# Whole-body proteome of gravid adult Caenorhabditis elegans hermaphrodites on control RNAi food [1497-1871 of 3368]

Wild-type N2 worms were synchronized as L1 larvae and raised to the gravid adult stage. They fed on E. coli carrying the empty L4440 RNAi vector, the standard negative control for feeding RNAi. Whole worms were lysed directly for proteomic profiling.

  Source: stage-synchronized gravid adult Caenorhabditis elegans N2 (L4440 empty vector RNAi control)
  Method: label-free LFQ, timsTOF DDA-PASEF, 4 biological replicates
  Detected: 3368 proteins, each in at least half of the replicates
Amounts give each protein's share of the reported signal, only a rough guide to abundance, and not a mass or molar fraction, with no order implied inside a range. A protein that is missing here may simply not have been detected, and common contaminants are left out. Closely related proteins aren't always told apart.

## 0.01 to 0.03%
ahpC (alkyl hydroperoxide reductase, C22 subunit); arx-1 (Actin-related protein 3); astD (succinylglutamic semialdehyde dehydrogenase); atp-6 (ATP synthase subunit a); bca-1 (Beta carbonic anhydrase 1); bglA (6-phospho-beta-glucosidase A); bub-1 (Mitotic checkpoint serine/threonine-protein kinase bub-1); byn-1 (Uncharacterized protein byn-1); C02F5.3 (Uncharacterized GTP-binding protein C02F5.3); C14B9.2 (Probable protein disulfide-isomerase A4); C37C3.2 (Eukaryotic translation initiation factor 5); C37H5.5 (Nucleolar complex protein 3 homolog); C38C10.2 (Uncharacterized transporter slc-17.2); C45G9.5 (Uncharacterized protein C45G9.5); ccct-1 (Coiled-coil and C2 domain-containing protein 1-like); ced-10 (Ras-related protein ced-10); clec-88 (C-type lectin domain-containing protein 88); clik-2 (Calponin-like protein clik-2); copz-1 (Probable coatomer subunit zeta); corA (magnesium/nickel/cobalt transporter); cox-5A (Cytochrome c oxidase subunit 5A, mitochondrial); cpi-2 (Cystatin cpi-2); cra-1 (N-terminal acetyltransferase B complex subunit NAA25 homolog); csgF (predicted transport protein); csn-1 (COP9 signalosome complex subunit 1); csn-3 (COP9 signalosome complex subunit 3); ctg-1 (Protein ctg-1); cydA (cytochrome d terminal oxidase, subunit I).
cyn-3 (Peptidyl-prolyl cis-trans isomerase 3); dcn-1 (Defective in cullin neddylation protein 1); ddx-15 (Pre-mRNA-splicing factor ATP-dependent RNA helicase ddx-15); degP (serine endoprotease (protease Do), membrane-associated); dhs-21 (L-xylulose reductase); dohh-1 (Deoxyhypusine hydroxylase); dpy-18 (Prolyl 4-hydroxylase subunit alpha-1); efk-1 (Eukaryotic elongation factor 2 kinase); F42A8.1 (Uncharacterized protein F42A8.1); faah-4 (Monoglyceride lipase faah-4); fabA (3-hydroxydecanoyl-ACP dehydratase); fabH (3-oxoacyl-(acyl carrier protein) synthase); fat-4 (Delta(5) fatty acid desaturase fat-4); fbp (fructose-1,6-bisphosphatase); fkpA (FKBP-type peptidyl-prolyl cis-trans isomerase (rotamase)); glcB (malate synthase); glmM (phosphoglucosamine mutase); glmS (D-fructose-6-phosphate amidotransferase); gmps-1 (Probable GMP synthase [glutamine-hydrolyzing]); goa-1 (Guanine nucleotide-binding protein G(o) subunit alpha); gor (glutathione reductase); gpdh-3 (Probable glycerol-3-phosphate dehydrogenase, mitochondrial); grxB (glutaredoxin 2 (Grx2)); gyrA (DNA gyrase subunit A); hemB (delta-aminolevulinic acid dehydratase); himA (integration host factor subunit alpha); inx-16 (Innexin-16); iscS (cysteine desulfurase).
isw-1 (Chromatin-remodeling complex ATPase chain isw-1); K02D10.1 (Putative NipSnap protein K02D10.1); kbl (2-amino-3-ketobutyrate coenzyme A ligase); kdsA (2-dehydro-3-deoxyphosphooctonate aldolase); lbp-1 (Fatty acid-binding protein homolog 1); lbp-5 (Fatty acid-binding protein homolog 5); lepA (GTP-binding protein LepA); let-502 (Rho-associated protein kinase let-502); lig-1 (DNA ligase 1); lis-1 (Lissencephaly-1 homolog); map (methionine aminopeptidase); mcm-6 (DNA replication licensing factor mcm-6); misc-1 (Mitochondrial 2-oxoglutarate/malate carrier protein); mlc-2 (Myosin regulatory light chain 2); mog-2 (Probable U2 small nuclear ribonucleoprotein A'); mop-25.2 (MO25-like protein 2); mrpl-44 (Large ribosomal subunit protein mL44); nagE (fused N-acetyl glucosamine specific PTS enzyme: IIC, IIB , and IIA co); ndus-8 (Probable NADH dehydrogenase [ubiquinone] iron-sulfur protein 8, mitochondrial); nlt-1 (Non-specific lipid-transfer protein-like 1); npp-16 (Nuclear pore complex protein npp-16); nst-1 (Guanine nucleotide-binding protein-like 3 homolog); nubp-1 (Cytosolic Fe-S cluster assembly factor NUBP1 homolog); nupC (nucleoside (except guanosine) transporter); nusG (transcription antitermination protein NusG); oxy-4 (Probable cytosolic Fe-S cluster assembly factor oxy-4); pat-4 (Integrin-linked protein kinase homolog pat-4); pcyt-1 (Putative choline-phosphate cytidylyltransferase).
pdxB (erythronate-4-phosphate dehydrogenase); pdxk-1 (Putative pyridoxal kinase); pept-1 (Peptide transporter family 1); pfas-1 (Probable phosphoribosylformylglycinamidine synthase); pfkB (6-phosphofructokinase II); pfn-3 (Profilin-3); pgam-5 (Serine/threonine-protein phosphatase Pgam5, mitochondrial); pph-4.1 (Serine/threonine-protein phosphatase 4 catalytic subunit 1); prdh-1 (Proline dehydrogenase 1, mitochondrial); proC (pyrroline-5-carboxylate reductase); proP (proline/glycine betaine transporter); puf-12 (Pumilio domain-containing protein 12); pyrI (aspartate carbamoyltransferase regulatory subunit); rab-6.1 (Ras-related protein rab-6.1); rde-12 (DEAD-box ATP-dependent RNA helicase rde-12); rlpA (minor lipoprotein); rng (ribonuclease G); rnr (exoribonuclease R, RNase R); rpb-8 (Probable DNA-directed RNA polymerases I, II, and III subunit RPABC3); rplU (50S ribosomal protein L21); rpmB (50S ribosomal protein L28); sams-3/sams-5 (Probable S-adenosylmethionine synthase 3); sart-3 (Spliceosome associated factor 3, U4/U6 recycling protein); secB (export protein SecB); serC (phosphoserine aminotransferase); snb-1 (Synaptobrevin-1); snr-6 (Probable small nuclear ribonucleoprotein E); spt-16 (FACT complex subunit spt-16).
stam-1 (Signal transducing adapter molecule 1); T01D1.4 (Probable inactive acireductone dioxygenase 1); T19H12.2 (Acidic leucine-rich nuclear phosphoprotein 32-related protein 2); T20B12.7 (Anamorsin homolog); tag-131 (Neuferricin homolog); tag-151 (Pre-rRNA-processing protein TSR1 homolog); tag-72 (mRNA cap guanine-N(7) methyltransferase); thrC (threonine synthase); top-2 (DNA topoisomerase 2 top-2); ttr-16 (Transthyretin-like protein 16); ubiE (ubiquinone/menaquinone biosynthesis methyltransferase); ubql-1 (Ubiquilin); ubxn-4 (UBX domain-containing protein 4); W03F9.1 (Zinc finger protein ZPR1 homolog); WBGene00000218 (Aspartic protease 5); WBGene00000239; WBGene00000929; WBGene00001017; WBGene00001166; WBGene00001606; WBGene00001774; WBGene00001776; WBGene00002070; WBGene00002078; WBGene00002079; WBGene00002850; WBGene00003093; WBGene00003738.
WBGene00003797; WBGene00003958; WBGene00003986; WBGene00004116; WBGene00004164; WBGene00004385; WBGene00004443 (60S ribosomal protein L29); WBGene00004499 (40S ribosomal protein S30); WBGene00004756; WBGene00004927; WBGene00006414; WBGene00006771; WBGene00006805; WBGene00006933 (Vacuolar protein sorting-associated protein 35); WBGene00007296; WBGene00007807; WBGene00008546; WBGene00008548 (Ribokinase); WBGene00008740; WBGene00008764; WBGene00008986; WBGene00009453; WBGene00009521; WBGene00009888; WBGene00009918 (Glycine cleavage system H protein); WBGene00009921; WBGene00010083; WBGene00010197.
WBGene00010284 (Alpha-mannosidase); WBGene00010736; WBGene00010766; WBGene00011036; WBGene00011302; WBGene00011460; WBGene00011767 (Serine--pyruvate aminotransferase); WBGene00011891; WBGene00011917; WBGene00012156; WBGene00012364; WBGene00012459; WBGene00012830; WBGene00013030; WBGene00013391; WBGene00013729; WBGene00014001 (Pyruvate kinase); WBGene00014096; WBGene00014176; WBGene00014249; WBGene00015282; WBGene00015296; WBGene00015298; WBGene00015329; WBGene00015703; WBGene00015809; WBGene00015887; WBGene00016134.
WBGene00016210; WBGene00016266 (Isocitrate dehydrogenase); WBGene00016607 (60S ribosome subunit biogenesis protein NIP7 homolog); WBGene00017070 (PRA1 family protein); WBGene00017084; WBGene00017098; WBGene00017591; WBGene00017640; WBGene00017780; WBGene00017800; WBGene00018599; WBGene00018605; WBGene00018682; WBGene00019164; WBGene00019298 (Purine nucleoside phosphorylase); WBGene00019323; WBGene00019875 (Calcium-transporting ATPase); WBGene00019940; WBGene00019963; WBGene00020481; WBGene00020662; WBGene00020718; WBGene00021005; WBGene00021048; WBGene00021210; WBGene00021227; WBGene00021296; WBGene00021322.
WBGene00021430; WBGene00021507 (Tyrosine-protein phosphatase); WBGene00021554; WBGene00022067; WBGene00022176; WBGene00022257; WBGene00022350; WBGene00022610; WBGene00022855; WBGene00045433; wzzB (regulator of length of O-antigen component of lipopolysaccharide c); xrn-2 (5'-3' exoribonuclease 2 homolog); Y39B6A.33 (Ribosome biogenesis protein NOP53); Y53F4B.39 (Beta-lactamase-like protein 2 homolog); Y54E10A.10 (Ribosome production factor 2 homolog); yadF (carbonic anhydrase); ybbN (predicted thioredoxin domain-containing protein); ybeZ (predicted protein with nucleoside triphosphate hydrolase domain); ybiL (predicted iron outer membrane transporter); ycfD (hypothetical protein); ychF (translation-associated GTPase); ydfG (L-allo-threonine dehydrogenase, NAD(P)-binding); yfdU (hypothetical protein); yfgA (hypothetical protein); yfgK (GTP-binding protein EngA); yhbO (predicted intracellular protease); yhhX (predicted oxidoreductase with NAD(P)-binding Rossmann-fold domain); yjgH (predicted mRNA endoribonuclease).
yliB (predicted peptide transporter subunit: periplasmic-binding component); yniA (predicted phosphotransferase/kinase); ZK1073.1 (Uncharacterized protein ZK1073.1); zwf (glucose-6-phosphate 1-dehydrogenase).

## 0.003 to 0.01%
acrB (multidrug efflux system protein); arx-6 (Probable actin-related protein 2/3 complex subunit 4); asna-1 (ATPase asna-1); B0495.5 (Uncharacterized protein B0495.5); C44B7.5 (Uncharacterized protein C44B7.5); cbs-1 (Cystathionine beta-synthase cbs-1); cdkr-3 (CDK5RAP3 protein homolog); coq-8 (Atypical kinase coq-8, mitochondrial); cul-1 (Cullin-1); dacA (D-alanyl-D-alanine carboxypeptidase (penicillin-binding protein 5)); ddb-1 (DNA damage-binding protein 1); faah-1 (Fatty acid amide hydrolase 1); fhuA (ferrichrome outer membrane transporter); fzo-1 (Transmembrane GTPase fzo-1); gcs-1 (Glutamate--cysteine ligase); ggt (gamma-glutamyltranspeptidase periplasmic precursor); glnS (glutaminyl-tRNA synthetase); glt-1 (Excitatory amino acid transporter); haao-1 (3-hydroxyanthranilate 3,4-dioxygenase); hrde-1 (Argonaute protein hrde-1).
hsr-9 (Protein hsr-9); immt-2 (MICOS complex subunit MIC60-2); lysS (lysine tRNA synthetase, constitutive); menB (naphthoate synthase); msi-1 (RNA-binding protein Musashi homolog 1); mtx-2 (Metaxin-2 homolog); ndh (respiratory NADH dehydrogenase 2/cupric reductase); nft-1 (Nitrilase and fragile histidine triad fusion protein NitFhit); otsB (trehalose-6-phosphate phosphatase, biosynthetic); pdxH (pyridoxamine 5-phosphate oxidase); pepQ (proline dipeptidase); pepT (peptidase T); pfkb-1.2 (6-phosphofructo-2-kinase/fructose-2,6-bisphosphatase); ppiD (peptidyl-prolyl cis-trans isomerase (rotamase D)); purM (phosphoribosylaminoimidazole synthetase); rod-1 (Kinetochore-associated protein rod-1); rpmA (50S ribosomal protein L27); sahd-1 (Deoxynucleoside triphosphate triphosphohydrolase sahd-1); serS (seryl-tRNA synthetase); spd-5 (Spindle-defective protein 5).
spt-5 (Transcription elongation factor SPT5); srrt-1 (Serrate RNA effector molecule homolog); sufC (cysteine desulfurase ATPase component); surA (peptidyl-prolyl cis-trans isomerase (PPIase)); tomm-20 (Mitochondrial import receptor subunit TOM20 homolog); tsx (nucleoside channel, receptor of phage T6 and colicin K); ttr-2 (Transthyretin-like protein 2); uba-5 (Ubiquitin-like modifier-activating enzyme 5); unc-18 (Acetylcholine regulator unc-18); W09H1.5 (Enoyl-[acyl-carrier-protein] reductase, mitochondrial); WBGene00000973; WBGene00001029; WBGene00001047; WBGene00001236; WBGene00001258; WBGene00001814; WBGene00002804; WBGene00004271; WBGene00004388; WBGene00006465 (Protein farnesyltransferase subunit beta).
WBGene00007155; WBGene00007362 (Cytochrome P450 family); WBGene00007534; WBGene00007952; WBGene00008385; WBGene00008386; WBGene00008412; WBGene00009237; WBGene00009434; WBGene00009554; WBGene00009796; WBGene00009886; WBGene00010085; WBGene00010279; WBGene00010456; WBGene00011338; WBGene00011407 (Amidophosphoribosyltransferase); WBGene00011605; WBGene00011806; WBGene00011966.
WBGene00012030 (60S ribosomal export protein NMD3); WBGene00012497; WBGene00012738; WBGene00013143; WBGene00013216; WBGene00013344; WBGene00013435; WBGene00013529 (General transcription factor IIH subunit 4); WBGene00015658; WBGene00016018; WBGene00016888; WBGene00017336 (Putative UDP-glucuronosyltransferase ugt-41); WBGene00017962; WBGene00018045; WBGene00018174 (Phosphoribosylglycinamide formyltransferase); WBGene00018221; WBGene00018349; WBGene00018823; WBGene00019351; WBGene00019823.
WBGene00019838; WBGene00020171; WBGene00020717; WBGene00020781; WBGene00021401; WBGene00021549; WBGene00021900; WBGene00022148; WBGene00022170; WBGene00022382; Y51H4A.7 (Probable urocanate hydratase); ybgI (conserved metal-binding protein); ydbC (predicted oxidoreductase, NAD(P)-binding); yeaD (hypothetical protein); yhiV (multidrug transporter, RpoS-dependent); yifE (hypothetical protein); yraP (hypothetical protein); zwl-1 (Protein zwilch homolog); zyg-9 (Zygote defective protein 9).